GAPDH – Glyceraldehyde-3-phosphate dehydrogenase, Sus scrofa

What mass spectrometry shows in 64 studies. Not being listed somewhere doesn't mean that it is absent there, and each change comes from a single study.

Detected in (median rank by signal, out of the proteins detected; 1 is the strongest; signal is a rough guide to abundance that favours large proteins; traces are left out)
• cerebral cortex: rank 6 of 4600 (1 study)
• IPEC-J2 cells (Sus scrofa with Salmonella enterica): rank 5 of 2100 (1 study)
• IPEC-J2 cells: rank 5 of 2000 (1 study)
• caudate nucleus: rank 10 of 5100 (1 study)
• pancreatic ductal organoids: rank 13 of 8300 (1 study)
• retina: rank 4 of 610 (3 studies, 1 to 4)
• biceps femoris muscle: rank 5 of 910 (1 study)
• kidney: rank 11 of 3300 (1 study)
• skeletal muscle: rank 8 of 1800 (4 studies, 6 to 10)
• muscle satellite cells: rank 10 of 2700 (1 study)
• triceps brachii muscle: rank 6 of 950 (1 study)
• skeletal muscle (upper arm): rank 8 of 1600 (1 study)
• monocyte-derived macrophages (Sus scrofa with Suid alphaherpesvirus 1): rank 3 of 200 (1 study)
• jejunum: rank 13 of 3500 (1 study)
• adenohypophysis: rank 12 of 2600 (1 study)
• airway leukocytes: rank 12 of 2400 (1 study)
• fermented sausage (Sus scrofa with Lactococcus lactis): rank 11 of 1900 (1 study)
• distal colon: rank 15 of 3200 (1 study)
• skeletal muscle (thigh): rank 11 of 1700 (1 study)
• liver: rank 16 of 3700 (2 studies, 6 to 27)
• skeletal muscle: rank 8 of 780 (1 study)
• lung: rank 20 of 4200 (2 studies, 15 to 24)
• peripheral blood mononuclear cells: rank 17 of 2800 (1 study)
• heart left ventricle: rank 16 of 2400 (2 studies, 13 to 19)
• jejunum (Sus scrofa domesticus with Porcine epidemic diarrhea virus): rank 13 of 1300 (1 study)
• duodenum: rank 22 of 3500 (1 study)
• heart: rank 16 of 1700 (3 studies, 14 to 19)
• breast: rank 18 of 2200 (1 study)
• granulosa cells: rank 26 of 3700 (2 studies, 19 to 33)
• jejunum: rank 16 of 1300 (1 study)
• stomach pylorus: rank 25 of 3000 (1 study)
• right ventricle: rank 36 of 5000 (1 study)
• lung lower lobe: rank 29 of 3200 (1 study)
• longissimus dorsi muscle: rank 38 of 5100 (1 study)
• heart: rank 20 of 1400 (1 study)
• cecum: rank 33 of 3500 (1 study)
• left atrium: rank 42 of 5200 (1 study)
• vocal fold: rank 24 of 1600 (1 study)
• lung upper lobe: rank 34 of 2900 (1 study)
• mandibular alveolar bone: rank 13 of 400 (1 study)
• artery: rank 32 of 2100 (1 study)
• left ventricle: rank 52 of 5000 (1 study)
• anterior pituitary cells: rank 61 of 6400 (1 study)
• right atrium: rank 56 of 5200 (1 study)
• liver: rank 32 of 1500 (1 study)
• maxillary alveolar bone: rank 19 of 430 (1 study)
• articular cartilage: rank 21 of 520 (1 study)
• ileum: rank 57 of 3300 (1 study)
• pancreas: rank 84 of 6500 (2 studies, 47 to 120)
• proximal colon: rank 63 of 3500 (1 study)
• endometrium: rank 87 of 5100 (1 study)
• monocyte-derived macrophages: rank 26 of 270 (2 studies, 3 to 50)
• monocyte-derived macrophages (Sus scrofa with African swine fever virus): rank 33 of 420 (2 studies, 3 to 63)
• stomach fundus: rank 93 of 2400 (1 study)
• WSL-R cells: rank 40 of 390 (1 study)
• Sertoli cells: rank 16 of 59 (1 study)
• oocytes: rank 89 of 1700 (1 study)
• bladder urothelium: rank 55 of 490 (1 study)
• small intestine submucosa: rank 91 of 1300 (1 study)
• cartilage: rank 32 of 54 (1 study)
• cerebrospinal fluid: rank 120 of 740 (1 study)
• blood plasma: rank 150 of 1000 (1 study)
• glomerulus: rank 190 of 1400 (1 study)
• lung: rank 300 of 2800 (2 studies, 20 to 580)
• sperm: rank 500 of 1500 (2 studies, 270 to 740)
• pituitary gland: rank 2300 of 6400 (1 study)

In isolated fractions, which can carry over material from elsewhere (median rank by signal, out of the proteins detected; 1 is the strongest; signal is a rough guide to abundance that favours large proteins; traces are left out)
• liver, cytosol: rank 4 of 1300 (1 study)
• kidney, cytosol: rank 7 of 1600 (1 study)
• gastric parietal cells, tubulovesicles: rank 15 of 2400 (1 study)
• gastric parietal cells, stimulation-associated vesicles: rank 18 of 2400 (1 study)
• meat exudate, peptides below 10 kDa: rank 4 of 99 (1 study)
• stomach, extracellular matrix: rank 10 of 560 (1 study)
• artery, decellularized extracellular matrix: rank 23 of 2400 (1 study)
• liver, microsomes: rank 32 of 1000 (2 studies, 5 to 59)
• stomach, decellularized extracellular matrix: rank 18 of 310 (1 study)
• seminal plasma, extracellular vesicles: rank 40 of 1500 (4 studies, 26 to 81)
• oviductal fluid, extracellular vesicles: rank 15 of 180 (1 study)
• liver, microsomes: rank 80 of 1600 (1 study)
• breast, decellularized extracellular matrix: rank 80 of 1300 (1 study)
• small intestine, extracellular matrix: rank 60 of 700 (1 study)
• small intestine, decellularized extracellular matrix: rank 53 of 320 (1 study)

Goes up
• antioxidant supplementation vs none, both on mycotoxin-contaminated diet — cytosolic fraction of kidney from weaned piglets — 2.1x (n=4)
• 6 months vs 0 months old, large-body Lijiang pigs — longissimus dorsi muscle of large-body Lijiang pigs — 22x (n=3)
• 6 months vs 0 months old, small-body Lijiang pigs — longissimus dorsi muscle of small-body Lijiang pigs — 11x (n=3)
• adult pig vs piglet source tissue — decellularized stomach extracellular matrix from pigs — 8.5x (n=3)

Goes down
• storage at 10 C for 72 hours vs fresh — exudate from pork longissimus lumborum muscle, peptides below 10 kDa — 4.6x (n=3)
• DMD exon 52 deletion vs wild type, younger than 1 week — skeletal muscle of domestic pigs — 3.5x (n=4)
• DMD exon 52 deletion vs wild type, 4 months old — skeletal muscle of domestic pigs — 1.5x (n=4)
• Duchenne muscular dystrophy model (DMD exon 52 deletion) vs wild type — skeletal muscle (tibialis cranialis) of 3.5-month-old pigs — 1.9x (n=3)

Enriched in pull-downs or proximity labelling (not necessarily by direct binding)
• CP204L-GFP pull-down vs GFP alone, both mock-infected — GFP-trap pull-downs from wild boar lung WSL cells stably expressing GFP or CP204L-GFP — 2.7x (n=3)
• CP204L-GFP pull-down vs GFP alone, both infected with ASFV — GFP-trap pull-downs from wild boar lung WSL cells stably expressing GFP or CP204L-GFP — 3.6x (n=4)
• VPS39-GFP pull-down vs GFP alone, uninfected — anti-GFP pull-downs from porcine WSL lung-derived cells expressing VPS39-GFP vs anti-GFP pull-downs from porcine WSL lung-derived cells expressing GFP — 3.1x (n=3)
• VPS39-GFP pull-down vs GFP alone, ASFV-infected — anti-GFP pull-downs from porcine WSL lung-derived cells expressing VPS39-GFP vs anti-GFP pull-downs from porcine WSL lung-derived cells expressing GFP — 3x (n=4)